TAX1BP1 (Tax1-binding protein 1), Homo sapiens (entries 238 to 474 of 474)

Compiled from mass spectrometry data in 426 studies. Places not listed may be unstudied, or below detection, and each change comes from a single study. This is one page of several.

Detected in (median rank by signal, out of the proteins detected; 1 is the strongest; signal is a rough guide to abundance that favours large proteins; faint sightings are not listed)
- NCI-H1975 cells; no. 4700 of 7900 (1 study)
- HT-29 cells; no. 4900 of 8300 (4 studies, 560 to 6100)
- kidney tubulointerstitium; no. 4400 of 6800 (1 study)
- VCaP cells; no. 4500 of 7100 (1 study)
- LNCaP cells; no. 4400 of 6600 (3 studies, 3100 to 5900)
- mesenchymal stem cells; no. 4500 of 6900 (2 studies, 4100 to 4900)
- lung; no. 5400 of 9800 (2 studies, 5200 to 5600)
- SK-MEL-2 cells; no. 4400 of 6600 (1 study)
- SW620 cells; no. 4500 of 6800 (3 studies, 4400 to 4700)
- iPSC-derived neuronal cells; no. 4800 of 7600 (1 study)
- N/TERT-1 keratinocytes; no. 4600 of 6900 (1 study)
- ARPE-19 cells; no. 5100 of 8300 (1 study)
- MCF7 and T47D cells; no. 4800 of 7400 (1 study)
- D283 Med cells; no. 5400 of 9600 (1 study)
- H441 cells; no. 4900 of 7600 (1 study)
- H460 cells; no. 4600 of 6500 (1 study)
- LPS141 cells; no. 5200 of 8200 (1 study)
- NCI-H2030 cells; no. 5100 of 7900 (1 study)
- hTERT RPE-1 cells; no. 5100 of 7800 (2 studies, 4300 to 5800)
- Flp-In T-REx 293 cells; no. 5300 of 8300 (1 study)
- iPSC-derived dopaminergic neurons; no. 5400 of 8800 (1 study)
- HEK293 Flp-In cells; no. 5400 of 8400 (1 study)
- head and neck squamous cell carcinoma tumor; no. 5600 of 9200 (1 study)
- Mast97 cells; no. 5500 of 8700 (1 study)
- LP-1 cells; no. 5300 of 8100 (1 study)
- Huh7 cells (Homo sapiens with Severe acute respiratory syndrome coronavirus 2); no. 5200 of 7600 (1 study)
- BLM cells; no. 5300 of 7700 (1 study)
- OPM-2 cells; no. 5500 of 8100 (1 study)
- Merkel cell carcinoma xenograft tumor (Homo sapiens with Mus musculus); no. 6500 of 11000 (1 study)
- MAST109 cells; no. 6000 of 8700 (1 study)
- KCNR cells; no. 6100 of 8700 (1 study)

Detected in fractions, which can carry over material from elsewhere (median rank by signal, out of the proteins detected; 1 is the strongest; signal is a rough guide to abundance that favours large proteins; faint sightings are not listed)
- K562 cells, lysosomal insoluble fraction; no. 61 of 3600 (1 study)
- BxPC-3 cells, extracellular vesicles (Homo sapiens with Rattus norvegicus); no. 100 of 960 (1 study)
- BxPC-3 cells, extracellular vesicles; no. 110 of 650 (1 study)
- HEK293T cells, lysosomes; no. 250 of 2700 (1 study)
- A549 cells, late endosomes (Homo sapiens with Influenza A virus); no. 460 of 7200 (1 study)
- LoVo cells, extracellular vesicles; no. 260 of 2000 (1 study)
- myoblasts, membranes; no. 400 of 3000 (1 study)
- MRC-5 cells, membranes; no. 410 of 2800 (1 study)
- A549 cells, early endosomes (Homo sapiens with Influenza A virus); no. 830 of 7400 (1 study)
- Huh7 cells, cytoplasm; no. 750 of 5700 (1 study)
- cerebral cortex, synaptoneurosomes; no. 1000 of 5400 (1 study)
- IMR-90 cells, insoluble fraction; no. 1200 of 7300 (1 study)
- K562 cells, lysosomes; no. 960 of 3700 (1 study)
- NB-EBC1 cells, plasma membrane; no. 1200 of 5000 (1 study)

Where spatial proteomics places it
- cytoplasm; MRC-5 cells, fibroblasts
- cytosol, including cytoskeleton; MCF7 cells, NCI-H322 cells

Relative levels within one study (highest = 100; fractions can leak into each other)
- stomach cancer cell lines 100, prostate cancer cell lines 75, pancreas cancer cell lines 74, pleura cancer cell lines 68, down to thyroid cancer cells 31
- BT-549 cells 100, SK-BR-3 cells 44, HCC1937 cells 44, HCC1187 cells 37, down to LCC2 cells 22
- BT-20 cells 100, HCC1419 cells 92, MDA-MB-157 cells 65, SUM149PT cells 54, down to HCC1143 cells 39
- foreskin fibroblasts 100, induced pluripotent stem cells 40, embryoid bodies 34
- HT-29 cells 100, induced pluripotent stem cells 62, RKO cells 36
- U-937 cells 100, SIG-M5 cells 63, PL-21 cells 39, MM6 cells 34, down to RS4;11 cells 3
- SK-MEL-3 cells 100, G-361 cells 30, SK-MEL-1 cells 27, RPMI-7951 cells 9, down to A375 cells 9
- COG-LL-317 cells 100, NALM-16 cells 75, CCRF-HSB-2 cells 75, P30-OHKUBO cells 71, down to SEM cells 29
- COR-L24 cells 100, SU.86.86 cells 8, TT cells 2, KYSE-270 cells 1
- CAL-33 cells 100, SK-N-AS cells 55, Jurkat cells 26, HEK293T cells 24
- skull 100, vertebra 81, pelvis 49
- U2OS cells 100, HEK293T cells 39, RPE1 cells 38, HCT116 cells 36
- A431 cells 100, SK-MEL-2 cells 89, NCI-H1975 cells 55, Jurkat cells 47, down to SK-MEL-147 cells 21
- PANC-1 cells 100, HPAC cells 98, AsPC-1 cells 74, Panc 10.05 cells 61, down to SW1990 cells 27
- GAMG cells 100, U2OS cells 82, A549 cells 29, HepG2 cells 22, down to HEK293 cells 4
- GIN31 cells membranes 100, GIN8 cells membranes 65, astrocytes membranes 38
- fractions of neural stem cells: cytosol 100, whole 96, nucleus 35
- fractions of HEK293T cells: REEP5-positive ER membrane vesicles 100, microsomes 78, whole 54
- fractions of MDA-MB-231 cells: blebbisomes 100, motile vesicles 55, small extracellular vesicles 31, large extracellular vesicles 22

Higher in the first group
- human 22Rv1 prostate cancer cells | long-term zinc treatment vs untreated | 25x (n=3)
- human A375 melanoma cells | riboflavin-deficient vs 1 µM riboflavin medium, 144 h | 1.5x (n=5)
- human A549-hACE2 cells | UNC0642 vs DMSO, SARS-CoV-2 infected | 1.5x (n=2)
- adrenal gland tissue from children | adrenocortical tumour vs normal adrenal tissue | 2.4x (n=32)
- surgically resected breast tissue from patients with triple-negative breast cancer | triple-negative breast tumor vs matched adjacent non-tumor tissue | 2x (n=9)
- human BT-549 breast cancer cells vs human MCF-10A breast epithelial cells | BT-549 triple-negative breast cancer cells vs non-tumorigenic MCF-10A cells | 13x (n=9)
- primary human intrahepatic cholangiocytes grown in culture | 0.3 µM Compound X (18 h) vs DMSO vehicle | 1.5x (n=3)
- primary human intrahepatic cholangiocytes grown in culture | 3 µM Compound X (18 h) vs DMSO vehicle | 1.5x (n=3)
- primary human coronary artery endothelial cells cultured for 7 days | 1% O2 vs 20% O2 for 7 days | quantified only in 1% O2 (n=5)
- cultured human cells | covalent PIN1 inhibitor CL41 vs DMSO | 1.3x (n=2)
- cultured human cells (FamC set) | Torin plus ATR inhibitor vs Torin alone | 2.8x (n=4)
- cultured human cells (FamB set) | Torin plus ATR inhibitor vs Torin alone | 3.2x (n=4)
- human DLD-1 colorectal cancer cells | miR-497-5p mimic vs negative control mimic | 1.7x (n=3)
- human fibroblast cells | Sendai virus (8 h) vs uninfected | 1.3x (n=2)
- human Hap1 cells | chloroquine vs untreated | 7.1x (n=2)
- human Hap1 cells | chloroquine vs untreated, both DDI2 knockout | 5.9x (n=2)
- human HEK-293 cells | ferric ammonium citrate vs vehicle | 1.6x (n=3)
- human HEK293 cells | alternative oxidase expression vs none, in COX4I1/COX4I2 knockout cells | 3.6x (n=3, technical repeats)
- human HEK293 cells | alternative oxidase expression vs none, in COX6B1 knockout cells | 5.3x (n=3, technical repeats)
- human HEK293 cells | AOX expression in COX6B1 knockout vs COX6B1 knockout | 2.2x (n=3)
- human HEK293T cells | chronic heat stress 39 °C for 4 days vs 37 °C, Hsp90α knockout | 1.9x (n=3)
- human HEK293T cells | chronic heat stress 39 °C for 4 days vs 37 °C, Hsp90β knockout | 1.7x (n=3)
- human HEK293T cells | MG132 vs DMSO in complete medium | 3.9x (n=4)
- human HEK293T cells | MG132 vs DMSO in cysteine-free medium | 3.5x (n=4)
- lysosomes purified from human HEK293T cells | LYSET knockout vs wild type | 5x (n=3)
- human HFF-1 foreskin fibroblasts | HCMV infection (72 h) vs mock, in wild-type cells | 1.9x (n=4)
- human HFFF-TERT fibroblasts | MG132 (from 2 h after infection) vs no MG132, in vaccinia virus infection at 12 h | 2.5x (n=3)
- human HMC3 microglial cells | Torin2 (24 h) vs DMSO | 1.8x (n=3)
- human HT-1080 fibrosarcoma cells | elesclomol with CuCl2 vs vehicle (DMSO) | 2x (n=3)
- human HT-29 colorectal adenocarcinoma cells | 25 µM mitragynine (24 h) vs DMSO vehicle | 6.5x (n=5)
- human HT-29 colorectal adenocarcinoma cells | 50 µM mitragynine (24 h) vs DMSO vehicle | 15x (n=5)
- human Huh7 hepatoma cells | SARS-CoV infection (24 h) vs mock | 1.5x (n=3)
- human Huh7 hepatoma cells | 10 mM FAC vs untreated | 2.7x (n=4)
- human Huh7 hepatoma cells | 1 mM FAC with copper vs untreated | 1.6x (n=4)
- human Huh7 hepatoma cells | 10 mM FAC with copper vs untreated | 2.7x (n=4)
- day-12 induced neurons derived from human H9 embryonic stem cells | ATG12 knockout vs wild type | 1.7x (n=4)
- human H9 embryonic stem cell-derived induced neurons at day 20 of differentiation | ATG12 knockout vs wild type | 2.9x (n=4)
- human Ff-I01 iPSCs differentiated into hepatocyte-like cells in 2D culture | day 9 of differentiation vs day 0 iPSCs | 1.6x (n=3)
- human Ff-I01 iPSCs differentiated into hepatocyte-like cells in 2D culture | day 11 of differentiation vs day 0 iPSCs | 1.5x (n=3)
- human Ff-I01 iPSCs differentiated into hepatocyte-like cells in 2D culture | day 13 of differentiation vs day 0 iPSCs | 2.4x (n=3)
- human K562 leukemia cells | CDS2 knockout vs control sgRNA | 2.5x (n=4)
- lysosomes isolated by Lyso-IP from human K562 CRISPRi cells (total lysosomal extract) | MYLIP knockdown vs non-targeting control | 1.6x (n=3)
- lysosomes isolated by Lyso-IP from human K562 CRISPRi cells (total lysosomal extract) | ATP6V1E1 knockdown vs non-targeting control | 9.2x (n=3)
- human LM3 hepatocellular carcinoma cells | MALAT1 knockdown vs negative control | 2.6x (n=3)
- membrane proteins from human lung adenocarcinoma cell lines | CL1-5 cell line vs CL1-0 cell line | quantified only in CL1-5 (n=3)
- IL-2 expanded human MAIT cells isolated from blood and cultured | stimulation (anti-CD3/CD28, IL-12, IL-18, 18 h) vs IL-2 only | 1.8x (n=4)
- human MCF7 breast cancer cells | STARD7 shRNA knockdown vs control shRNA | 2.5x (n=3)
- human MCF7 breast cancer cells | long-term estrogen-deprived (LTED) vs parental, both serum-starved and unstimulated | 2.9x (n=3)
- human MCF7 breast cancer cells | long-term estrogen-deprived (LTED) cells in their own estrogen-free medium vs parental cells in normal medium | 3.9x (n=3)
- human MCF7 breast cancer cells | long-term estrogen deprivation vs parental regular medium | 3.3x (n=3)
- human MDA-MB-231 breast cancer cells | PLXNB2 siRNA knockdown vs control siRNA, both as clusters | 2x (n=3)
- human MDA-MB-231 breast cancer cells | palbociclib (7 days) vs DMSO, in serum-containing medium | 2.5x (n=2)
- human MDA-MB-231 breast cancer cells | palbociclib (7 days) vs DMSO, serum-free medium for the last 24 h | 1.9x (n=3)
- human MDA-MB-231 breast cancer cells vs human MCF-10A breast epithelial cells | MDA-MB-231 triple-negative breast cancer cells vs non-tumorigenic MCF-10A cells | 7.2x (n=9)
- Mel-167 circulating melanoma tumor cell line with doxycycline-inducible CTTN shRNA | doxycycline-induced CTTN knockdown vs uninduced | 1.6x (n=3)
- human MIA PaCa-2 pancreatic cancer cells | JPH203 plus MK-2206 vs JPH203 alone | 1.6x (n=3)
- chromatin-enriched fraction of human H9 naive pluripotent stem cells | DNMT3L knockout vs wild type | 1.8x (n=3)
- human NCI-H1944 lung adenocarcinoma cells | IFN-γ (48 h) vs no IFN-γ, both with negative control siRNA | 1.3x (n=3)
- human NCI-H1944 lung adenocarcinoma cells | IFN-γ (48 h) vs no IFN-γ, both with PTP4A1 siRNA | 1.4x (n=3)
- human OCI-Ly18 diffuse large B cell lymphoma cells | EZH2 inhibitor vs DMSO | 1.7x (n=4)
- human OCI-Ly18 diffuse large B cell lymphoma cells | DOT1L inhibitor plus EZH2 inhibitor vs DMSO | 2x (n=4)
- human OCI-Ly7 diffuse large B cell lymphoma cells | EZH2 inhibitor vs DMSO | 2.2x (n=4)
- human OCI-Ly8 diffuse large B cell lymphoma cells | EZH2 inhibitor vs DMSO | 1.5x (n=4)
- human OCI-Ly8 diffuse large B cell lymphoma cells | DOT1L inhibitor plus EZH2 inhibitor vs DMSO | 1.5x (n=4)
- human OPM2 multiple myeloma cells | 3 nM carfilzomib (16 h) vs DMSO | 1.4x (n=3)
- human OVCAR-8 ovarian cancer cells | ATG9A knockout vs sgGAL4 control | 8.9x (n=3)
- human RPE1 cells arrested in G1 with palbociclib | palbociclib 6 days vs 2 days | 1.3x (n=3)
- in vitro differentiated human SGBS adipocytes | 10 µM TBBPA vs DMSO (8 days) | 2.8x (n=4)
- in vitro differentiated human SGBS adipocytes | 10 µM TCBPA vs DMSO (8 days) | 1.5x (n=4)
- human SH-SY5Y neuroblastoma cells | differentiated vs undifferentiated, wild type | 1.8x (n=3)
- human SH-SY5Y neuroblastoma cells | differentiation for 10 days vs undifferentiated, wild type | 2.6x (n=3)
- human SKBR3 cells | 10-fold excess cysteine vs complete medium (24 h) | 1.9x (n=3)
- human SK-MEL-2 melanoma cells | CDS2 knockout vs control sgRNA | 2x (n=4)
- human SUM159 breast cancer cells | MZ1-resistant vs parental | 5.3x (n=4)
- small extracellular vesicles from human triple-negative breast cancer cells | chloroquine vs untreated | 3.1x (n=3)
- small extracellular vesicles from human triple-negative breast cancer cells | chloroquine vs untreated, both in MAP1LC3B knockout | 3.1x (n=2)
- human naive pluripotent stem cells differentiated in 2D culture toward trophectoderm | 2% DMSO vs N2B27 medium without DMSO | 3.1x
- human U251 glioblastoma cells under continuous temozolomide treatment | temozolomide for 21 days vs untreated | 1.6x (n=5)
- human U2OS cells | EL133 vs DMSO | 1.5x (n=4)
- human VCaP prostate cancer cells after 2 days in hormone-deprived medium | 1 nM R1881 for 14 h vs DMSO | 2.9x (n=3)
- human VCaP prostate cancer cells after 2 days in hormone-deprived medium | 1 nM R1881 for 28 h vs DMSO | 2.8x (n=3)

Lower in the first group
- human 22Rv1 prostate cancer cells vs human RWPE-1 benign prostate epithelial cells | 22Rv1 prostate cancer cells vs benign RWPE-1 cells, both in MEM | 1.9x (n=3)
- human A549 lung epithelial cells | A. baumannii outer membrane vesicles (100 μg/ml, 3 h) vs PBS | 1.7x (n=5)
- human A549-ACE2 cells | SARS-CoV-2 infection (24 h) vs uninfected | 1.4x (n=2)
- human acute myeloid leukaemia cells | TGS1 knockdown vs control shRNA | 2x (n=3)
- human Calu-3 cells | SARS-CoV-2 infection (24 h) vs mock | 1.4x (n=3)
- human Calu-3 lung adenocarcinoma cells | ancestral SARS-CoV-2 (3 days) vs not infected | 1.3x (n=3)
- human Calu-3 lung adenocarcinoma cells | alpha variant SARS-CoV-2 (3 days) vs not infected | 1.3x (n=3)
- 10-week cortical organoids differentiated from human induced pluripotent stem cells vs human induced pluripotent stem cells (UCLiOO017-A-1 line) | cortical organoids (BrainPhys medium) vs undifferentiated iPSCs | 1.9x (n=3)
- cultured human cells (FamC set) | Torin vs DMSO | 1.4x (n=4)
- extracellular matrix purified from cultured human dermal fibroblasts with inducible shRNA, treated with sorbitol | doxycycline-induced anti-PRSS35 shRNA vs anti-PRSS35 shRNA without doxycycline (DMSO) | 2x (n=3)
- human Flp-In T-REx HEK293 cells inducibly expressing V5-FLAG-tagged GCase or empty vector | E326K GCase overexpression vs empty vector | 1.3x (n=2)
- human HEK293 cells | BI03058451 (1 µM, 24 h) vs DMSO | 2.6x (n=3)
- human HEK293 cells | cycloheximide (100 µg/ml, 24 h) vs DMSO | 2.6x (n=3)
- human HEK293 cells | CC-885 (1 µM, 24 h) vs DMSO | 2.4x (n=3)
- human HEK293 cells | SDHA knockout vs control | 1.7x (n=3)
- human HEK293 wild-type cells | hypoxia (1% O2, 1 week) vs normoxia (21% O2) | 1.7x (n=3)
- human Hep3B hepatoma cells with endogenous PNPLA3 (HiBiT-tagged) | PNPLA3-I148M vs wild-type PNPLA3 | 1.3x (n=8)
- human HepG2 hepatoma cells | diclofenac vs DMSO vehicle | 1.7x (n=3)
- human HFFF-TERT fibroblasts | vaccinia virus 18 h vs 18 h mock | 1.4x (n=3)
- human HL-60 acute myeloid leukemia cells | venetoclax-azacitidine resistant subline vs parental | 1.6x (n=4)
- human HL-60 clone 15 cells | sodium butyrate (0.5 mM, 5 days) vs undifferentiated | 1.7x (n=4)
- human HL-60 clone 15 cells | sodium butyrate plus IL-5 (5 days) vs undifferentiated | 1.8x (n=4)
- human Huh7 hepatoma cells | MERS-CoV infection (24 h) vs mock | 1.5x (n=3)
- proliferative early-passage human IMR90 lung fibroblasts | Inflachromene (5 days) vs untreated | 2.4x (n=3)
- proliferative early-passage human IMR90 lung fibroblasts | serum starvation (0.01% FBS, 1 day) vs complete medium | 1.8x (n=3)
- proliferative early-passage human IMR90 lung fibroblasts | hydrogen peroxide (2 h, lysed 24 h later) vs untreated | 1.5x (n=3)
- H9 human embryonic stem cells differentiating into induced neurons by NGN2 induction | day 2 vs day 0 of neuronal differentiation | 1.4x (n=2)
- H9 human embryonic stem cells differentiating into induced neurons by NGN2 induction | day 4 vs day 0 of neuronal differentiation | 1.3x (n=2)
- human iPSC-derived cardiomyocytes | day 60 vs day 5 of maturation, cTnC D65A mutant | 2.4x (n=3)
- human KOLF2.1J iPSCs differentiated into neurons in culture | day 3 of neuronal differentiation vs undifferentiated iPSCs | 1.6x (n=5)
- human KOLF2.1J iPSCs differentiated into neurons in culture | day 10 of neuronal differentiation vs undifferentiated iPSCs | 2.1x (n=5)
- human KOLF2.1J iPSCs differentiated into neurons in culture | day 14 of neuronal differentiation vs undifferentiated iPSCs | 2.1x (n=5)
- human KOLF2.1J iPSCs differentiated into neurons in culture | day 21 of neuronal differentiation vs undifferentiated iPSCs | 3.7x (n=5)
- human iPSC-derived (KOLF2.1J) neurons differentiated for 21 days | H1N1 (MOI 5, 5 days) vs mock infection | 2.1x (n=3)
- human iPSC-derived (KOLF2.1J) neurons differentiated for 21 days | HSV-1 (MOI 0.1, 5 days) vs mock infection | 2x (n=3)
- human iPSC-derived (KOLF2.1J) neurons differentiated for 21 days | HSV-1 (MOI 1, 5 days) vs mock infection | 3.2x (n=3)
- human LNCaP prostate cancer cells vs human RWPE-1 benign prostate epithelial cells | LNCaP prostate cancer cells vs benign RWPE-1 cells, both in MEM | 1.6x (n=3)
- human PaTu-8902 pancreatic cancer cells | 5 uM brequinar (7 days) vs DMSO | 1.9x (n=3)
- human induced pluripotent stem cell-derived retinal pigment epithelium monolayers | 12 h after enzymatic dissociation vs undissociated monolayer | 1.3x (n=3)
- human induced pluripotent stem cell-derived retinal pigment epithelium monolayers | 48 h after enzymatic dissociation vs undissociated monolayer | 1.9x (n=3)
- human RWPE-1 benign prostate epithelial cells | KSFM vs MEM culture medium in RWPE-1 cells | 2.4x (n=3)
- retinoic acid-differentiated human SH-SY5Y neuroblastoma cells | BCH-HSP-C01 vs DMSO vehicle, in AP4B1 wild type cells | 1.6x (n=6)
- PMA-differentiated human THP-1 macrophages | MVA infection (4 h) vs mock-infected (4 h) | 1.6x (n=2)
- PMA-differentiated human THP-1 macrophages | MVA infection (12 h) vs mock-infected (12 h) | 1.5x (n=2)
- PMA-differentiated human THP-1 macrophages | MVA infection with cytosine arabinoside (12 h) vs mock-infected (12 h) | 1.5x (n=2)
- PMA-differentiated human THP-1 macrophages vs human THP-1 cells | PMA-differentiated M0 macrophages vs undifferentiated THP-1 monocytes | 1.7x (n=3)
- human U1 promonocytic cells latently infected with HIV-1 | prostratin vs untreated | 1.3x (n=3)
- human WI-38 fibroblast cells | aging vs control | 3.3x

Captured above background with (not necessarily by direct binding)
- anti-HA pull-downs from human A549 cells expressing HA-tagged viral proteins | HA-SARS-CoV-2 ORF3 pull-down vs control pull-down | 4.7x (n=4)
- anti-HA pull-downs from human A549 cells expressing HA-tagged viral proteins | HA-SARS-CoV NSP6 pull-down vs control pull-down | quantified only in SARS NSP6 (n=4)
- anti-p62 immunoprecipitates from human A549 cells vs IgG control immunoprecipitates from human A549 cells | p62 pull-down vs IgG control, untreated cells | 4.6x (n=4)
- streptavidin pull-downs of biotinylated proteins from human cells expressing APEX constructs | APEX-KCNK3 pull-down vs YFP or empty-vector control | quantified only in APEX-KCNK3 (n=3)
- streptavidin pull-downs of biotinylated ubiquitin probes from human cell lysate | Ub-ADPr probe pull-down vs Ub75 control probe, without H2O2 | quantified only in Ub-ADPr no H2O2 (n=3)
- lysosome immunoprecipitates (LysoIP, HA-tagged) from patient-derived glioblastoma stem-like cells vs FLAG-tag control immunoprecipitates from patient-derived glioblastoma stem-like cells | HA lysosome IP vs FLAG control IP, both mepazine-treated | quantified only in HA mepazine (n=4)
- immunoprecipitates from human HCT116 colon carcinoma cells | anti-p62 immunoprecipitation vs IgG control, parental cells with bafilomycin A1 | quantified only in WT p62 BafA1 (n=4)
- immunoprecipitates from human HCT116 colon carcinoma cells | anti-p62 immunoprecipitation vs IgG control, trisomy 13 cells with bafilomycin A1 | quantified only in 13/3 p62 BafA1 (n=4)
- immunoprecipitates from human HCT116 colon carcinoma cells | anti-p62 immunoprecipitation vs IgG control, tetrasomy 5 cells with bafilomycin A1 | quantified only in 5/4 p62 BafA1 (n=4)
- APEX2 proximity-labelling streptavidin pull-downs from human HEK293 Flp-In T-REx cells | APEX2-ULK1 vs APEX2 alone, both with non-targeting siRNA | 5.8x (n=3)
- APEX2 proximity-labelling streptavidin pull-downs from human HEK293 Flp-In T-REx cells | APEX2-ULK1 vs APEX2 alone, both with FIP200 siRNA | 2.7x (n=3)
- Strep-Tactin pull-downs from human HEK293T cell lysate | ubiquitin pull-down vs empty beads | quantified only in ubiquitin (n=3)
- streptavidin pull-downs of biotinylated proteins from human HEK293T cells transiently expressing APEX2 fusion proteins | GPER1-APEX2 proximity labelling vs APEX2-NES control | 4.5x (n=3)
- streptavidin pull-downs of biotinylated proteins from human HEK-293T cells transduced with lentiviral constructs | TurboID::SQSTM1 pull-down vs TurboID alone | 2.6x (n=4)
- TNF receptor complexes pulled down with TNF from human melanoma cells | biotinylated TNF pulldown vs unlabeled TNF control | 7.6x (n=3)
- anti-MFN2 immunoprecipitations from human MShef11 embryonic stem cells vs anti-IgG control immunoprecipitations from human MShef11 embryonic stem cells | MFN2 pull-down vs IgG control pull-down, in wild-type cells | quantified only in WT MFN2 IP (n=3)
- anti-TBC1D4 immunoprecipitates from human skeletal muscle | anti-TBC1D4 pull-down (basal) vs control IgG | quantified only in Basal (n=4)
- anti-TBC1D4 immunoprecipitates from human skeletal muscle | anti-TBC1D4 pull-down (insulin-stimulated) vs control IgG | quantified only in Insulin (n=4)
- streptavidin pull-downs from VPS37A knockout human U-2 OS cells expressing FLAG-APEX2, starved for 90 min | APEX2-LC3B pull-down vs APEX2 alone | 17x (n=3)
- APEX2 proximity-labelling streptavidin pull-downs from human U2OS Flp-In T-REx cells expressing mitochondria-anchored FRB-FIS1 | APEX2-ULK1 wild type vs APEX2 alone, both tethered to mitochondria | 6.2x (n=3)
- APEX2 proximity-labelling streptavidin pull-downs from human U2OS Flp-In T-REx cells expressing mitochondria-anchored FRB-FIS1 | APEX2-ULK1-K46I vs APEX2 alone, both tethered to mitochondria | 7.8x (n=3)

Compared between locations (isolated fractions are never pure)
- Homo sapiens A549 cells | late vs early endosomes, infected without amphotericin B | 2.4x higher (n=3)
- Homo sapiens | fibroblasts vs iPSCs | 2.5x higher (n=3)
- human HEK293T cells expressing cleavable epitope-tagged REEP5 | microsomes vs cell lysate | 1.4x higher (n=3)
- human HEK293T cells expressing cleavable epitope-tagged SEC61b | microsomes vs cell lysate | 1.5x higher (n=3)
- Homo sapiens | HT-29 cells vs iPSCs | 1.6x higher (n=3)
- sorted cells of the IDH1-mutant astrocytoma-derived line LGG275 after growth factor withdrawal | CD44-negative GLAST-negative oligodendrocyte-like cells vs CD44-positive GLAST-positive astrocyte-like cells | 1.6x higher (n=3)
- extracellular vesicles from human MDA-MB-231 breast cancer cells | MoVes vs small EVs | 1.8x higher (n=3)
- human neural stem cells | nucleus vs whole cell input | 2.7x lower (n=4)
- human neural stem cells | nucleus vs cytosol | 2.6x lower (n=4)
- Homo sapiens | RKO cells vs iPSCs | 1.7x lower (n=3)
- Homo sapiens | skull vs pelvis | 2x higher (n=15)

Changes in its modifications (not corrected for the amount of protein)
- K450 ubiquitylation (GlyGly on lysine) (Q86VP1): left atrial appendage tissue of patients undergoing cardiac valve surgery | atrial fibrillation vs sinus rhythm | 2.5x higher (n=3)
- K549 acetylation (Q86VP1): human HAP1 cells | HDAC2 knockout with catalytically inactive HDAC2 vs wild type | 1.6x higher (n=3)
- S124 phosphorylation (Q86VP1): human HepG2 cells | 10% serum (10 min) vs untreated | 2.6x lower (n=4)
- S212 phosphorylation (Q86VP1): human HCT116 cells | Salmonella infection (2 h) vs uninfected | 2.3x higher (n=3)
- S225 phosphorylation (Q86VP1): human PANC-1 pancreatic carcinoma cells | vvDD-IL2 vaccinia virus infection vs mock | 1.8x lower (n=4)
- S3 phosphorylation (Q86VP1): human OVCAR5 ovarian cancer cells | cisplatin for 24 h vs untreated, V5 control cells | 2.3x lower (n=4)
- S3 phosphorylation (Q86VP1): human OVCAR5 ovarian cancer cells | cisplatin for 24 h vs untreated, V5-CT45 cells | 3.2x lower (n=4)
- S666 phosphorylation (Q86VP1): human RPE-1 retinal pigment epithelial cells | kinase-dead DYRK1A(K188R)-SFB vs wild-type DYRK1A-SFB overexpression | 1.7x lower (n=4)
- S666 phosphorylation (Q86VP1): human SW-480 colorectal adenocarcinoma cells | LB-100 (4 µM, 12 h) vs untreated | 1.5x higher (n=4)
- S723 phosphorylation (Q86VP1): human DLD-1 cells | 10% serum (10 min) vs untreated | 59x lower (n=4)